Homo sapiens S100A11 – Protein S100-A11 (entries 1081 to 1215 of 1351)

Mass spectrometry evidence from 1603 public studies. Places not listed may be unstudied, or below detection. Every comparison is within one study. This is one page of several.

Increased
• albumin-depleted amniotic fluid from pregnant women; about 31-33 weeks vs about 26 weeks of gestation: 1.7× (n=7)
• ascending colon biopsies from pediatric patients; ulcerative colitis affected area vs control: 1.6× (n=30)
• chromatin fraction of human BLaER1 cells; 24 h after induction vs uninduced, both DMSO vehicle: 4× (n=3)
• chromatin fraction of human BLaER1 cells; ML-792 (SUMOi) vs DMSO, 24 h after induction: 1.9× (n=3)
• large extracellular vesicles isolated from blood plasma of healthy adults; 7 days storage vs immediate processing, citrate tube: quantified only in Citrate 7 d (n=3)
• human BxPC-3 pancreatic ductal adenocarcinoma cells; RS-35d (20 µM, 24 h) vs DMSO vehicle: 1.9× (n=3)
• human Caco-2 cells; TNFa-mix vs untreated: 2.2× (n=6)
• human Calu-3 cells; SARS-CoV-2 infection (24 h) vs mock: 1.6× (n=3)
• engineered cardiac microtissues from human embryonic stem cell-derived cardiomyocytes and fibroblasts; hESC-macrophage engraftment vs no macrophages, day 3: 1.8× (n=7)
• chronically stimulated human primary CD8+ T cells expanded in culture; TWS119 (7 µmol/L) vs DMSO: 2.2× (n=3)
• cerebrospinal fluid from human patients; subarachnoid hemorrhage vs control: 1.5× (n=4)
• formalin-fixed paraffin-embedded tissue from colorectal cancer patients; primary colorectal cancer tumour vs normal colon tissue: 2.6× (n=16)
• colon tissue of patients with metastatic colorectal cancer; primary colorectal carcinoma vs normal adjacent mucosa: 2.9× (n=4)
• colon tissue from colorectal cancer patients; colorectal cancer tumor vs adjacent normal tissue: 1.5× (n=45)
• colon mucosa from surgical resections of humans; inflamed Crohn's disease vs non-IBD control: 1.5× (n=8)
• colorectal cancer patient-derived organoid cells expanded in culture; interferon gamma (600 ng/ml, 48 h) vs DMSO vehicle control: 1.9× (n=3)
• colorectal adenocarcinoma tissue of colorectal cancer patients vs colonic mucosa of colorectal cancer patients; colorectal adenocarcinoma vs matched benign colonic mucosa: 2× (n=15)
• cultured human cells (FamC set); Torin vs DMSO: 1.3× (n=4)
• embryoid bodies differentiated from human HS980 embryonic stem cells vs human HS980 embryonic stem cells; embryoid body differentiation vs undifferentiated stem cells: 4.1× (n=3)
• microdissected parenchymal regions of pancreas from pancreatic ductal adenocarcinoma patients; neoplastic parenchyma vs histologically healthy acinar parenchyma: 6.1× (n=9)
• human GSC456 glioblastoma stem cells; YRDC knockdown vs control knockdown, both in high threonine medium: 1.5× (n=4)
• human HaCaT keratinocyte cell line; conditioned medium from UVA-irradiated NHEK vs from non-irradiated NHEK: 1.5× (n=7)
• human HCT116 cells with auxin-inducible degron-tagged UPF1; auxin-induced UPF1 depletion (24 h) vs DMSO: 1.5× (n=4)
• human HEK293 cells; MRPS27 knockout vs wild type: 3× (n=4)
• human HEK293 cells; MRPS31 knockout vs wild type: 2.5× (n=4)
• human HEK293 cells; COX6B1 knockout vs wild type: 2.6× (n=3)
• human HEK293 cells; ATP5F1B knockout vs wild type: 3.3× (n=3)
• human HEK293 cells; SDHA knockout vs control: 2.2× (n=3)
• human HEK293T cells; DMAC1 knockout vs wild type: 2.6× (n=3)
• human HEK293T cells; NDUFS2 knockout vs wild type: 1.6× (n=3)
• CD34-positive hematopoietic stem cells from mobilized peripheral blood of healthy donors, expanded in vitro; 14 days on 2D polystyrene vs day 0: 3.4× (n=4)
• CD34-positive hematopoietic stem cells from mobilized peripheral blood of healthy donors, expanded in vitro; 14 days on 3D PDMS scaffolds vs day 0: 3.8× (n=4)
• human induced pluripotent stem cells undergoing hepatogenic differentiation; day 12 of hepatogenic differentiation vs day 0 undifferentiated: 5× (n=4)
• human induced pluripotent stem cells undergoing hepatogenic differentiation; day 12 of HC3X differentiation vs day 0 undifferentiated: 2.6× (n=4)
• human induced pluripotent stem cells undergoing hepatogenic differentiation; day 20 of HC3X differentiation vs day 0 undifferentiated: 1.6× (n=4)
• hepatic progenitor cells (day 9 of differentiation) derived from human embryonic stem cells; HNF4A DNA-binding domain deletion vs wild type, at day 9: 2.4× (n=4)
• immature hepatocytes (day 16 of differentiation) derived from human embryonic stem cells; HNF4A DNA-binding domain deletion vs wild type, at day 16: 2.3× (n=4)
• 3D spheroids of primary human hepatocytes; serum-free substitute vs fetal bovine serum at seeding, 1 week culture: 4.9× (n=4)
• 3D spheroids of primary human hepatocytes; serum-free substitute vs fetal bovine serum at seeding, 2 weeks culture: 2.1× (n=4)
• human HL-60 acute myeloid leukemia cells; venetoclax-azacitidine resistant subline vs parental: 3.7× (n=4)
• human HL-60 clone 15 cells; sodium butyrate (0.5 mM, 5 days) vs undifferentiated: 1.5× (n=4)
• human HT29 colorectal cancer cells; PHD2 and GSTP1 double knockout vs control: 2.7× (n=3)
• human hTERT RPE-1 retinal pigment epithelial cells; ionizing radiation-induced senescence vs proliferating cells: 2× (n=4)
• human Huh7 hepatoma cells; SARS-CoV infection (24 h) vs mock: 1.5× (n=3)
• human Huh7 cells; 10 µM DUBTAC A1 (48 h) vs DMSO: 1.6× (n=3)
• NP-40-insoluble fraction of human IMR90 lung fibroblasts; replicative senescent vs proliferative: 2.8× (n=4)
• proliferative early-passage human IMR90 lung fibroblasts; Inflachromene (5 days) vs untreated: 1.7× (n=3)
• induced hepatocytes differentiated from human iPSCs in culture vs human induced pluripotent stem cells; induced hepatocytes vs iPSCs, both control: 3.2× (n=5)
• human iPSC-derived NGN2-induced glutamatergic neurons; differentiation time point 10 vs time point 1: 5.8× (n=2)
• H9 human embryonic stem cells differentiating into induced neurons by NGN2 induction; day 12 vs day 0 of neuronal differentiation: 1.3× (n=2)
• human iPSC-derived endothelial cells vs human induced pluripotent stem cells; iPSC-derived endothelial cells (day 21) vs undifferentiated iPSCs: 14× (n=3)
• human induced pluripotent stem cells differentiated into keratinocytes in culture; day 17 of differentiation vs day 0: 9.5× (n=5)
• human NGN3-inducible iPSC-derived neurons (NGN3m line) differentiated in culture; day 3 vs day 0 of doxycycline-induced NGN3 differentiation: 3.7× (n=3)
• human NGN3-inducible iPSC-derived neurons (NGN3m line) differentiated in culture; day 5 vs day 0 of doxycycline-induced NGN3 differentiation: 2.4× (n=3)
• human Ff-I01 iPSCs differentiated into hepatocyte-like cells in 2D culture; day 4 of differentiation vs day 0 iPSCs: 1.8× (n=2)
• human JeKo-1 mantle cell lymphoma cells with CRISPR activation; CTL019 CAR-T cells (3 days) vs no CAR-T cells, non-targeting control: 1.9× (n=3)
• human JMSU1 bladder cancer cells; erdafitinib-resistant vs parental: 1.5× (n=3)
• human K562 cells with SNORD127 gene inactivated; PMA vs untreated, in SNORD127-inactivated cells: 2.8× (n=3)
• human K562 cells with SNORD91A gene inactivated; PMA vs untreated, in SNORD91A-inactivated cells: 2× (n=4)
• adjacent non-tumour kidney tissue from patients with chromophobe renal cell carcinoma; chromophobe renal cell carcinoma tumour vs adjacent healthy kidney tissue: 2.6× (n=10)
• formalin-fixed paraffin-embedded kidney explant tissue from humans; diabetic kidney disease vs non-diseased kidney: 1.6× (n=5)
• culture medium of human kidney PDGFRβ+ mesenchymal cells; TGF-β1 (48 h) vs untreated: 1.6× (n=3)
• culture medium of human kidney PDGFRβ+ mesenchymal cells; TGF-β1 (72 h) vs untreated: 1.6× (n=3)
• RNA-crosslinked protein interphase (OOPS) from human KU812 cells; RUNX1 depletion vs control: 1.7× (n=3)
• left ventricular myocardial tissue of human adults; aortic valve stenosis vs mitral valve regurgitation: 1.8× (n=17)
• liver tissue of patients with metastatic colorectal cancer vs colon tissue of patients with metastatic colorectal cancer; liver metastasis vs normal adjacent colon mucosa: 5.5× (n=4)
• RIPA-soluble protein fraction of human liver tissue; severe alcohol-related hepatitis vs healthy liver: 7.4× (n=11)
• RIPA-soluble protein fraction of human liver tissue; alcohol-related cirrhosis vs healthy liver: 2.5× (n=11)
• RIPA-soluble protein fraction of human liver tissue; severe alcohol-related hepatitis vs alcohol-related cirrhosis: 2.5× (n=12)
• RIPA-insoluble protein fraction of human liver tissue; severe alcohol-related hepatitis vs healthy liver: 5.7× (n=11)
• RIPA-insoluble protein fraction of human liver tissue; severe alcohol-related hepatitis vs alcohol-related cirrhosis: 2.3× (n=11)
• liver tissue of adults; autoimmune hepatitis vs metabolic dysfunction-associated steatotic liver disease: 1.6× (n=15)
• human LM3 hepatocellular carcinoma cells; MALAT1 knockdown vs negative control: 1.9× (n=3)
• human MCF10A cells; TGF-β1 (10 days) vs untreated: 1.4× (n=2)
• human MCF-7 breast cancer cells; FGF2 (24 h) vs control: 1.8× (n=3)
• human MCF-7 breast cancer cells; FGF4 (24 h) vs control: 1.8× (n=3)
• human MD55A3 melanoma cells; IFNγ (250 U/ml, 48 h) vs untreated: 2.4× (n=2)
• human MDA-MB-231 breast cancer cells; palbociclib (7 days) vs DMSO, in serum-containing medium: 1.8× (n=2)
• human MDA-MB-231 breast cancer cells; palbociclib (7 days) vs DMSO, serum-free medium for the last 24 h: 1.7× (n=3)
• serum-free culture medium of human MDA-MB-231 breast cancer cells; palbociclib (7 days) vs DMSO: 2× (n=3)
• human MDA-MB-231 triple-negative breast cancer cells; radioresistant vs parental (radiosensitive): 1.9× (n=3)
• WHO grade I meningioma tumour tissue from patients; formalin-fixed paraffin-embedded vs fresh frozen preservation: 2.5× (n=8)
• human MHH-ES-1 Ewing sarcoma cells with doxycycline-inducible EWSR1-FLI1 shRNA; doxycycline-induced EWSR1-FLI1 knockdown vs untreated: 3× (n=3)
• human MO3.13 oligodendroglial cell line; PMA (96 h) vs untreated: 1.5× (n=3)
• human high-grade serous ovarian cancer cells; BCL2 inhibitor (72 h) vs DMSO: 1.7× (n=3)
• human OVCAR3 ovarian cancer cells; wheldone (1 µM, 24 h) vs DMSO: 1.6× (n=3)
• formalin-fixed paraffin-embedded pancreas tissue from people; pancreatoblastoma vs normal: 2.7× (n=9)
• formalin-fixed paraffin-embedded pancreas tissue from people; pancreatic ductal adenocarcinoma vs normal: 8.6× (n=9)
• pancreatic cells differentiated in vitro from human embryonic stem cell line HUES8; day 59 duct-like organoids vs day 13 pancreatic progenitors: 1.7× (n=3)
• human PaTu-8902 pancreatic cancer cells; 500 nM brequinar (7 days) vs DMSO: 1.6× (n=3)
• human PaTu-8902 pancreatic cancer cells; 5 uM brequinar (7 days) vs DMSO: 2.9× (n=3)
• human PC-3 prostate cancer cells; long-term zinc treatment vs untreated: 2.3× (n=3)
• human RD-ES Ewing sarcoma cells with doxycycline-inducible EWSR1-FLI1 shRNA; doxycycline-induced EWSR1-FLI1 knockdown vs untreated: 2.2× (n=3)
• human ReNcell neural stem cells differentiated into neurons; day 18 vs day 0 of neuronal induction, 2D culture: 1.4× (n=2)
• human induced pluripotent stem cell-derived retinal pigment epithelium monolayers; 12 h after enzymatic dissociation vs undissociated monolayer: 1.4× (n=3)
• human induced pluripotent stem cell-derived retinal pigment epithelium monolayers; 48 h after enzymatic dissociation vs undissociated monolayer: 2.1× (n=3)
• human RPE1 cells arrested in G1 with palbociclib; palbociclib 6 days vs 2 days: 1.3× (n=3)
• human SEM B-cell acute lymphoblastic leukemia cells carrying an auxin-inducible degron on CTCF; CTCF degradation by IAA (48 h) vs untreated: 1.3× (n=3)
• in vitro differentiated human SGBS adipocytes; 10 µM TBBPA vs DMSO (8 days): 1.8× (n=4)
• in vitro differentiated human SGBS adipocytes; 10 µM TCBPA vs DMSO (8 days): 1.6× (n=4)
• human SH-SY5Y neuroblastoma cells; heterozygous USP7 knockout vs wild type, differentiated: 2× (n=3)
• human SH-SY5Y neuroblastoma cells; FT671 vs DMSO, undifferentiated: 3.5× (n=3)
• human SH-SY5Y neuroblastoma cells; retinoic acid then retinoic acid plus TPA in 10% FBS for 6 days vs undifferentiated: 2.6× (n=3)
• full-thickness skin biopsies from leg wounds of healthy older adults; 7 days after wounding vs 1 day after wounding: 1.5× (n=14)
• human SK-N-BE2 neuroblastoma cells; VZV infection (48 h) vs uninfected: 1.5× (n=12)
• sputum of people with cystic fibrosis; ELX/TEZ/IVA treatment vs baseline before treatment: 1.6× (n=23)
• postoperative abdominal drain fluid from patients after pancreatic surgery; postoperative leakage vs no leakage, day 3 after surgery: 3.2× (n=14)
• culture supernatant of human THP-1 cells; TNF plus cycloheximide (24 h) vs before treatment: 1.8× (n=4)
• serum-free conditioned medium from PMA-differentiated human THP-1 macrophages; M1 polarisation (IFN-γ and LPS) vs unpolarised M0: 2.9× (n=3)
• PMA-differentiated human THP-1 macrophages vs human THP-1 cells; PMA-differentiated M0 macrophages vs undifferentiated THP-1 monocytes: 4.1× (n=3)
• human U251 glioblastoma cells under continuous temozolomide treatment; temozolomide for 6 days vs untreated: 1.9× (n=5)
• human U251 glioblastoma cells under continuous temozolomide treatment; temozolomide for 10 days vs untreated: 1.5× (n=5)
• human U-2 OS osteosarcoma cells; IFN-γ (24 h) vs untreated control at 24 h: 1.8× (n=3)
• tissue-engineered human veins; reconditioning with whole blood vs decellularized: 4.2× (n=15)
• human VL-17A cells (HepG2 derivative overexpressing alcohol dehydrogenase and CYP2E1); 100 mM ethanol for 48 h vs untreated: 1.8× (n=5)

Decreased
• human 22Rv1 prostate cancer cells vs human RWPE-1 benign prostate epithelial cells; 22Rv1 prostate cancer cells vs benign RWPE-1 cells, both in MEM: 11× (n=3)
• conditioned serum-free medium of human adipose-derived mesenchymal stem cells; electrical stimulation vs unstimulated: 2.4× (n=3)
• primary B cells isolated from human peripheral blood and cultured; EBV infection (7 days) vs uninfected: 1.5× (n=3)
• primary B cells isolated from human peripheral blood and cultured; EBV infection (14 days) vs uninfected: 2× (n=3)
• human BT-549 breast cancer cells vs human MCF-10A breast epithelial cells; BT-549 triple-negative breast cancer cells vs non-tumorigenic MCF-10A cells: 1.9× (n=9)
• human pluripotent stem cell-derived cardiac organoids (DM-matured) with corrected DSP gene; INCB054329 vs vehicle in DSP-corrected organoids: 1.8× (n=4)
• human cerebral organoids derived from stem cells; day 25 vs day 0 of differentiation: 2× (n=4)
• human cerebral organoids derived from stem cells; day 43 vs day 0 of differentiation: 2.3× (n=4)
• human cerebral organoids derived from stem cells; day 70 vs day 0 of differentiation: 2.5× (n=4)
• human cerebral organoids derived from stem cells; day 120 vs day 0 of differentiation: 3.1× (n=4)
• human CHLA-10 Ewing sarcoma cells with doxycycline-inducible EWSR1-FLI1 shRNA; doxycycline-induced EWSR1-FLI1 knockdown vs untreated: 1.5× (n=3)
• 10-week cortical organoids differentiated from human induced pluripotent stem cells vs human induced pluripotent stem cells (UCLiOO017-A-1 line); cortical organoids (IDMA medium) vs undifferentiated iPSCs: quantified only in iPSC (n=3)
• human neural stem cells differentiated in culture for 14 days vs human neural stem cells in culture; 14 days of differentiation (PBS) vs undifferentiated: 9× (n=3)
• human DLD-1 colorectal cancer cells; WEHI-092 (10 µM, 6 h) vs DMSO: 2× (n=5)
• human DLD-1 colorectal adenocarcinoma cells; WEHI-092 (6 h) vs DMSO: 2× (n=5)
• FACS-sorted erythroid cells from in vitro differentiation of human CD34+ hematopoietic stem and progenitor cells; late basophilic stage vs proerythroblast/early basophilic stage: 1.5× (n=4)
• FACS-sorted erythroid cells from in vitro differentiation of human CD34+ hematopoietic stem and progenitor cells; polychromatophilic stage vs late basophilic stage: 1.6× (n=4)
• esophageal biopsies from humans; Barrett's esophagus vs normal esophagus: 8.4× (n=5)
• laser-microdissected epithelial cells from human fallopian tube lesions and high-grade serous carcinoma; STIL vs FOXJ1-negative epithelium: 1.5× (n=8)
• laser-microdissected epithelial cells from human fallopian tube lesions and high-grade serous carcinoma; invasive carcinoma vs FOXJ1-negative epithelium: 2× (n=6)